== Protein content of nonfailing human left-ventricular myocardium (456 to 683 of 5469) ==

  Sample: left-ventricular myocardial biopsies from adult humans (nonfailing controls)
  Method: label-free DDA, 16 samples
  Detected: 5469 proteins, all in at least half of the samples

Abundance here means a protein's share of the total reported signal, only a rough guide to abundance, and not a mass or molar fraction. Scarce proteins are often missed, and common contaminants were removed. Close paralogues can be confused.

Histone H3.3 (H3-3A) [P84243]: 0.019%; Saccharopine dehydrogenase-like oxidoreductase (SCCPDH) [Q8NBX0]: 0.019%; Tenascin XB (TNXB) [A0A3B3ISX9]: 0.019%; Ubiquinone biosynthesis monooxygenase COQ6, mitochondrial (COQ6) [Q9Y2Z9]: 0.019%; Elongation factor 1-delta (EEF1D) [P29692]: 0.019%; NADH dehydrogenase [ubiquinone] 1 beta subcomplex subunit 8, mitochondrial (NDUFB8) [O95169]: 0.019%; Large ribosomal subunit protein P1 (RPLP1) [P05386]: 0.019%; Heat shock protein beta-2 (HSPB2) [Q16082]: 0.019%; Neutral alpha-glucosidase AB (GANAB) [Q14697]: 0.019%; Aflatoxin B1 aldehyde reductase member 2 (AKR7A2) [O43488]: 0.018%; Platelet glycoprotein 4 (CD36) [P16671]: 0.018%; X-ray repair cross-complementing protein 5 (XRCC5) [P13010]: 0.018%; Dynamin-1-like protein (DNM1L) [O00429]: 0.018%; Prosaposin (PSAP) [P07602]: 0.018%; Glycogenin-1 (GYG1) [P46976]: 0.018%; Small ribosomal subunit protein uS4 (RPS9) [P46781]: 0.018%; NADH dehydrogenase [ubiquinone] 1 subunit C2 (NDUFC2/NDUFC2-KCTD14) [O95298]: 0.018%; Acyl-coenzyme A thioesterase 2, mitochondrial (ACOT2) [P49753]: 0.018%; Poly(rC)-binding protein 1 (PCBP1) [Q15365]: 0.018%; Mitochondrial carnitine/acylcarnitine carrier protein (SLC25A20) [O43772]: 0.018%.
cAMP-dependent protein kinase type II-alpha regulatory subunit (PRKAR2A) [P13861]: 0.017%; Fibrinogen alpha chain (FGA) [P02671]: 0.017%; Heat shock protein 75 kDa, mitochondrial (TRAP1) [Q12931]: 0.017%; Complement C4-B (C4B) [P0C0L5]: 0.017%; Protein NDRG2 (NDRG2) [Q9UN36]: 0.017%; Core histone macro-H2A.1 (MACROH2A1) [O75367]: 0.017%; Prenylcysteine oxidase 1 (PCYOX1) [Q9UHG3]: 0.017%; Delta-sarcoglycan (SGCD) [Q92629]: 0.017%; Inorganic pyrophosphatase 2, mitochondrial (PPA2) [Q9H2U2]: 0.017%; Ferrochelatase, mitochondrial (FECH) [P22830]: 0.017%; Mitochondrial fission 1 protein (FIS1) [Q9Y3D6]: 0.017%; Nicotinamide phosphoribosyltransferase (NAMPT) [P43490]: 0.017%; Cytochrome b-c1 complex subunit 8 (UQCRQ) [O14949]: 0.017%; Transgelin-2 (TAGLN2) [P37802]: 0.017%; Small ribosomal subunit protein uS2 (RPSA) [P08865]: 0.017%; [Pyruvate dehydrogenase (acetyl-transferring)] kinase isozyme 1, mitochondrial (PDK1) [Q15118]: 0.017%; Copine-3 (CPNE3) [O75131]: 0.017%; T-complex protein 1 subunit theta (CCT8) [P50990]: 0.017%; Protein FAM162A (FAM162A) [Q96A26]: 0.016%; Periostin (POSTN) [Q15063]: 0.016%.
Biglycan (BGN) [P21810]: 0.016%; 3-hydroxyisobutyryl-CoA hydrolase, mitochondrial (HIBCH) [Q6NVY1]: 0.016%; NADH dehydrogenase [ubiquinone] iron-sulfur protein 7, mitochondrial (NDUFS7) [O75251]: 0.016%; Chloride intracellular channel protein 4 (CLIC4) [Q9Y696]: 0.016%; Eukaryotic initiation factor 4A-II (EIF4A2) [Q14240]: 0.016%; Ras-related protein Rap-1A (RAP1A) [P62834]: 0.016%; Vitronectin (VTN) [P04004]: 0.016%; Mitochondrial carrier homolog 1 (MTCH1) [Q9NZJ7]: 0.016%; Cytochrome c oxidase copper chaperone (COX17) [Q14061]: 0.016%; Nondiscriminating glutamyl-tRNA synthetase EARS2, mitochondrial (EARS2) [Q5JPH6]: 0.016%; Desmoglein-2 (DSG2) [Q14126]: 0.016%; Hemopexin (HPX) [P02790]: 0.016%; ADP/ATP translocase 2 (SLC25A5) [P05141]: 0.016%; Prostaglandin reductase 2 (PTGR2) [Q8N8N7]: 0.016%; Protein disulfide-isomerase A6 (PDIA6) [Q15084]: 0.016%; F-actin-capping protein subunit alpha-2 (CAPZA2) [P47755]: 0.016%; 14-3-3 protein gamma (YWHAG) [P61981]: 0.016%; Rho GTPase-activating protein 1 (ARHGAP1) [Q07960]: 0.016%; Dynactin subunit 2 (DCTN2) [Q13561]: 0.016%; Myosin-11 (MYH11) [P35749]: 0.016%.
High mobility group protein B1 (HMGB1/HMGB1P1) [P09429]: 0.016%; Rab GDP dissociation inhibitor alpha (GDI1) [P31150]: 0.015%; Ankyrin repeat domain-containing protein 1 (ANKRD1) [Q15327]: 0.015%; Ceruloplasmin (CP) [P00450]: 0.015%; Heterogeneous nuclear ribonucleoprotein M (HNRNPM) [P52272]: 0.015%; 10 kDa heat shock protein, mitochondrial (HSPE1) [P61604]: 0.015%; Small ribosomal subunit protein uS9 (RPS16) [P62249]: 0.015%; Collagen alpha-2(IV) chain (COL4A2) [P08572]: 0.015%; Oxaloacetate tautomerase FAHD1, mitochondrial (FAHD1) [Q6P587]: 0.015%; Proteasome activator complex subunit 1 (PSME1) [Q06323]: 0.015%; Succinate dehydrogenase cytochrome b560 subunit, mitochondrial (SDHC) [Q99643]: 0.015%; Importin-5 (IPO5) [O00410]: 0.015%; Ferritin heavy chain (FTH1) [P02794]: 0.015%; Fibrillin-1 (FBN1) [P35555]: 0.015%; Cytosol aminopeptidase (LAP3) [P28838]: 0.015%; Sarcolemmal membrane-associated protein (SLMAP) [Q14BN4]: 0.015%; Ankyrin-3 (ANK3) [Q12955]: 0.015%; WD repeat-containing protein 1 (WDR1) [O75083]: 0.015%; Palladin (PALLD) [Q8WX93]: 0.015%; Dual specificity protein phosphatase 13B (DUSP13B) [Q9UII6]: 0.015%, seen in 15 of 16.
T-complex protein 1 subunit gamma (CCT3) [P49368]: 0.015%; cAMP-dependent protein kinase catalytic subunit beta (PRKACB) [P22694]: 0.015%; Proteasome subunit beta type-2 (PSMB2) [P49721]: 0.015%; Transgelin (TAGLN) [Q01995]: 0.014%; Dolichyl-diphosphooligosaccharide--protein glycosyltransferase subunit 2 (RPN2) [P04844]: 0.014%; Alcohol dehydrogenase class-3 (ADH5) [P11766]: 0.014%; Small ribosomal subunit protein uS15 (RPS13) [P62277]: 0.014%; NADH dehydrogenase [ubiquinone] 1 alpha subcomplex subunit 7 (NDUFA7) [O95182]: 0.014%; Hsc70-interacting protein (ST13/ST13P5/ST13P4) [P50502]: 0.014%; Calpain small subunit 1 (CAPNS1) [P04632]: 0.014%; Ras GTPase-activating-like protein IQGAP1 (IQGAP1) [P46940]: 0.014%; Gamma-sarcoglycan (SGCG) [Q13326]: 0.014%; Kallistatin (SERPINA4) [P29622]: 0.014%; Antithrombin-III (SERPINC1) [P01008]: 0.014%; Calpain-1 catalytic subunit (CAPN1) [P07384]: 0.014%; Dual specificity protein phosphatase 3 (DUSP3) [P51452]: 0.014%; Dihydropteridine reductase (QDPR) [P09417]: 0.014%; Mitochondrial chaperone BCS1 (BCS1L) [Q9Y276]: 0.014%; T-complex protein 1 subunit delta (CCT4) [P50991]: 0.014%; Alpha-aminoadipic semialdehyde synthase, mitochondrial (AASS) [Q9UDR5]: 0.014%.
Cytochrome c oxidase subunit 6B1 (COX6B1) [P14854]: 0.014%; Leucine-rich repeat-containing protein 47 (LRRC47) [Q8N1G4]: 0.014%; Adiponectin (ADIPOQ) [Q15848]: 0.014%; Stress-induced-phosphoprotein 1 (STIP1) [P31948]: 0.014%; T-complex protein 1 subunit alpha (TCP1) [P17987]: 0.014%; Calcium/calmodulin-dependent protein kinase type II subunit delta (CAMK2D) [Q13557]: 0.014%; MICOS complex subunit MIC26 (APOO) [Q9BUR5]: 0.014%; Elongation factor 1-alpha 1 (EEF1A1/EEF1A1P5) [P68104]: 0.014%; 26S proteasome regulatory subunit 6A (PSMC3) [R4GNH3]: 0.013%; EH domain-containing protein 3 (EHD3) [Q9NZN3]: 0.013%; von Willebrand factor A domain-containing protein 8 (VWA8) [A3KMH1]: 0.013%; Valine--tRNA ligase (VARS1) [P26640]: 0.013%; Vitamin D-binding protein (GC) [P02774]: 0.013%; Beta-sarcoglycan (SGCB) [Q16585]: 0.013%; NADH dehydrogenase [ubiquinone] 1 beta subcomplex subunit 11, mitochondrial (NDUFB11) [Q9NX14]: 0.013%; Basal cell adhesion molecule (BCAM) [P50895]: 0.013%; Epoxide hydrolase 1 (EPHX1) [P07099]: 0.013%; Large ribosomal subunit protein eL13 (RPL13) [P26373]: 0.013%; Adenosylhomocysteinase (AHCY) [P23526]: 0.013%; GTP-binding nuclear protein Ran (RAN) [P62826]: 0.013%.
All-trans-retinol dehydrogenase [NAD(+)] ADH1B (ADH1B) [P00325]: 0.013%; Peroxisomal multifunctional enzyme type 2 (HSD17B4) [P51659]: 0.013%; Small ribosomal subunit protein uS5 (RPS2) [P15880]: 0.013%; Tubulin beta-2B chain (TUBB2B) [Q9BVA1]: 0.013%; Acyl-CoA-binding protein (DBI) [P07108]: 0.013%; Methylmalonyl-CoA mutase, mitochondrial (MMUT) [P22033]: 0.013%; Complex I assembly factor ACAD9, mitochondrial (ACAD9) [Q9H845]: 0.013%; Ectonucleoside triphosphate diphosphohydrolase 1 (ENTPD1) [P49961]: 0.013%, seen in 15 of 16; T-complex protein 1 subunit zeta (CCT6A) [P40227]: 0.013%; F-actin-capping protein subunit beta (CAPZB) [P47756]: 0.013%; Neutral cholesterol ester hydrolase 1 (NCEH1) [Q6PIU2]: 0.013%; Programmed cell death 6-interacting protein (PDCD6IP) [Q8WUM4]: 0.013%; ATP-dependent RNA helicase DDX1 (DDX1) [Q92499]: 0.013%; 26S proteasome non-ATPase regulatory subunit 2 (PSMD2) [Q13200]: 0.013%; BAG family molecular chaperone regulator 3 (BAG3) [O95817]: 0.012%; X-ray repair cross-complementing protein 6 (XRCC6) [P12956]: 0.012%; Translationally-controlled tumor protein (TPT1) [P13693]: 0.012%; Large ribosomal subunit protein uL4 (RPL4) [P36578]: 0.012%; Integrin alpha-7 (ITGA7) [Q13683]: 0.012%; Ezrin (EZR) [P15311]: 0.012%.
Large ribosomal subunit protein P2 (RPLP2) [P05387]: 0.012%; Filamin-B (FLNB) [O75369]: 0.012%; Cytochrome c oxidase subunit 6A2, mitochondrial (COX6A2) [Q02221]: 0.012%; Ribonuclease inhibitor (RNH1) [P13489]: 0.012%; Nucleosome assembly protein 1-like 4 (NAP1L4) [Q99733]: 0.012%; Calreticulin (CALR) [P27797]: 0.012%; Serine/threonine-protein kinase ATR (ATR) [Q13535]: 0.012%; Isovaleryl-CoA dehydrogenase, mitochondrial (IVD) [P26440]: 0.012%; Heat shock 70 kDa protein 4 (HSPA4) [P34932]: 0.012%; Dolichyl-diphosphooligosaccharide--protein glycosyltransferase subunit 1 (RPN1) [P04843]: 0.012%; Isochorismatase domain-containing protein 2 (ISOC2) [Q96AB3]: 0.012%; Glutathione S-transferase Mu 3 (GSTM3) [P21266]: 0.012%; Glutathione reductase, mitochondrial (GSR) [P00390]: 0.012%; 2-methoxy-6-polyprenyl-1,4-benzoquinol methylase, mitochondrial (COQ5) [Q5HYK3]: 0.012%; Alpha-1-syntrophin (SNTA1) [Q13424]: 0.012%; Small muscular protein (SMPX) [Q9UHP9]: 0.012%; Molybdopterin synthase catalytic subunit (MOCS2) [O96007]: 0.012%; 3-ketoacyl-CoA thiolase, peroxisomal (ACAA1) [P09110]: 0.012%; Hydroxyacylglutathione hydrolase, mitochondrial (HAGH) [Q16775]: 0.012%; Ras-related protein Rab-7a (RAB7A) [P51149]: 0.012%.
ATPase family AAA domain-containing protein 3A (ATAD3A) [Q9NVI7]: 0.012%; Ubiquitin carboxyl-terminal hydrolase 5 (USP5) [P45974]: 0.012%; BTB/POZ domain-containing protein KCTD9 (KCTD9) [Q7L273]: 0.012%, seen in 15 of 16; Arginine--tRNA ligase, cytoplasmic (RARS1) [P54136]: 0.012%; Kinesin-1 heavy chain (KIF5B) [P33176]: 0.012%; Destrin (DSTN) [P60981]: 0.011%; EH domain-containing protein 1 (EHD1) [Q9H4M9]: 0.011%; RNA-splicing ligase RtcB homolog (RTCB) [Q9Y3I0]: 0.011%; Cocaine esterase (CES2) [O00748]: 0.011%; Eukaryotic translation initiation factor 3 subunit A (EIF3A) [Q14152]: 0.011%; Acylglycerol kinase, mitochondrial (AGK) [Q53H12]: 0.011%; Diablo IAP-binding mitochondrial protein (DIABLO) [Q9NR28]: 0.011%; Ras-related protein Rab-2A (RAB2A) [P61019]: 0.011%; Protein NipSnap homolog 3A (NIPSNAP3A) [Q9UFN0]: 0.011%; Epimerase family protein SDR39U1 (SDR39U1) [Q9NRG7]: 0.011%; Dynactin subunit 1 (DCTN1) [Q14203]: 0.011%; C-1-tetrahydrofolate synthase, cytoplasmic (MTHFD1) [P11586]: 0.011%; Matrin-3 (MATR3) [P43243]: 0.011%; Hydroxyacid-oxoacid transhydrogenase, mitochondrial (ADHFE1) [Q8IWW8]: 0.011%; Exportin-2 (CSE1L) [P55060]: 0.011%.
Leukotriene A-4 hydrolase (LTA4H) [P09960]: 0.011%; Ras-related C3 botulinum toxin substrate 1 (RAC1/RAC3) [P63000]: 0.011%; Glutaryl-CoA dehydrogenase, mitochondrial (GCDH) [Q92947]: 0.011%; Transmembrane protein 126A (TMEM126A) [Q9H061]: 0.011%; Dystroglycan 1 (DAG1) [Q14118]: 0.011%; Ras-related protein Rab-6B (RAB6B) [Q9NRW1]: 0.011%; Alpha-sarcoglycan (SGCA) [Q16586]: 0.011%; NLR family member X1 (NLRX1) [Q86UT6]: 0.011%; DNA-dependent protein kinase catalytic subunit (PRKDC) [P78527]: 0.011%; Fatty acid-binding protein, adipocyte (FABP4) [P15090]: 0.011%; Pyridoxal kinase (PDXK) [O00764]: 0.011%; Heme-binding protein 2 (HEBP2) [Q9Y5Z4]: 0.011%; Adenylosuccinate synthetase isozyme 1 (ADSS1) [Q8N142]: 0.011%; Sideroflexin-1 (SFXN1) [Q9H9B4]: 0.011%; S-formylglutathione hydrolase (ESD) [P10768]: 0.011%; Proteasome subunit beta type-1 (PSMB1) [P20618]: 0.011%; Serine beta-lactamase-like protein LACTB, mitochondrial (LACTB) [P83111]: 0.011%; Single-stranded DNA-binding protein, mitochondrial (SSBP1) [Q04837]: 0.011%; Aldehyde dehydrogenase family 3 member A2 (ALDH3A2) [P51648]: 0.011%; Coiled-coil domain-containing protein 141 (CCDC141) [Q6ZP82]: 0.011%.
Ankyrin 2 (ANK2) [D6RHE1]: 0.011%; Peroxiredoxin-like 2A (PRXL2A) [Q9BRX8]: 0.011%; ATP-dependent RNA helicase A (DHX9) [Q08211]: 0.011%; Sodium/calcium exchanger 1 (SLC8A1) [P32418]: 0.01%; Proteasome subunit alpha type-6 (PSMA6) [P60900]: 0.01%; 2-hydroxyacyl-CoA lyase 2 (ILVBL) [A1L0T0]: 0.01%; Histone H2B type 2-E (H2BC21/H2BC11/H2BC3/…) [Q16778]: 0.01%; Protein NDRG4 (NDRG4) [H3BQJ4]: 0.01%; Supervillin (SVIL) [O95425]: 0.01%; Protein FAM110B (FAM110B) [Q8TC76]: 0.01%, seen in 15 of 16; Thioredoxin (TXN) [P10599]: 0.01%; ADP-ribosylation factor 1 (ARF1/ARF3) [P84077]: 0.01%; Bifunctional purine biosynthesis protein ATIC (ATIC) [P31939]: 0.01%; C->U-editing enzyme APOBEC-2 (APOBEC2) [Q9Y235]: 0.01%; Fatty acid-binding protein 5 (FABP5) [Q01469]: 0.01%; Flavin reductase (NADPH) (BLVRB) [P30043]: 0.01%; Synaptic vesicle membrane protein VAT-1 homolog (VAT1) [Q99536]: 0.01%; Alpha-ketoglutarate dehydrogenase component 4 (KGD4) [P82909]: 0.01%; Very-long-chain 3-oxoacyl-CoA reductase (HSD17B12) [Q53GQ0]: 0.01%; Haloacid dehalogenase-like hydrolase domain-containing 5 (HDHD5) [Q9BXW7]: 0.01%.
Mitochondrial import inner membrane translocase subunit TIM44 (TIMM44) [O43615]: 0.01%; Transmembrane protein 65 (TMEM65) [Q6PI78]: 0.01%; Retinol dehydrogenase 13 (RDH13) [Q8NBN7]: 0.01%; Proteasome subunit alpha type-7 (PSMA7) [O14818]: 0.01%; Myopalladin (MYPN) [Q86TC9]: 0.0099%; Elongation factor G, mitochondrial (GFM1) [Q96RP9]: 0.0099%; Clusterin (CLU) [P10909]: 0.0099%; Elongation factor 1-beta (EEF1B2) [P24534]: 0.0099%.